**Atorvastatin treatment and lipids of human dedifferentiated liposarcoma cell lines, positive-ion lipidomics**

Six patient-derived dedifferentiated liposarcoma cell lines were left untreated or exposed to atorvastatin for 72 hours, and cellular lipids were profiled by reversed-phase liquid chromatography with positive-mode electrospray mass spectrometry. Atorvastatin inhibits HMG-CoA reductase, the rate-limiting enzyme of cholesterol synthesis. The cell lines differ in their level of MDM2 amplification, which is linked to chemotherapy resistance in this cancer.

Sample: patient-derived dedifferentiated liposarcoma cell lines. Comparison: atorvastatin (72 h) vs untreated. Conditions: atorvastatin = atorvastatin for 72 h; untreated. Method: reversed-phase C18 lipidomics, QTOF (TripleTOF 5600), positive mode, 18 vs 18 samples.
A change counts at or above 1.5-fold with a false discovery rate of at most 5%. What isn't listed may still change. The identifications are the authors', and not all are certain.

Of 278 compounds tested, 8 were higher and 1 lower in “atorvastatin” than in “untreated”.

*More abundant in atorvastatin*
- Cer 18:0;O2/16:0 — 2x, q=0.0001
- Cer 18:0;O2/24:1 — 1.8x, q=0.0001
- LPC O-16:1 — 1.8x, q=0.004
- TG 18:1_18:2_20:4 — 1.7x, q=0.0001
- LPC 18:0 — 1.6x, q=0.0001
- LPC 20:4 — 1.6x, q=0.003
- SM 18:0;O2/16:0 — 1.6x, q=0.0001
- Cer 18:1;O2/16:0 — 1.5x, q=0.001

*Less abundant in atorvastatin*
- PC 18:2_20:2 — 1.5x, q=0.005

Many of the increases are in sphingolipids: dihydroceramides (Cer 18:0;O2/16:0 and /24:1), ceramide 18:1;O2/16:0 and a dihydrosphingomyelin, together with several lysophosphatidylcholines. Statins are known to affect sphingolipid metabolism beyond their action on cholesterol synthesis. The 18 replicates per group are triplicate cultures of six lines, which differ strongly from one another at baseline, and the drug effect is an average across them.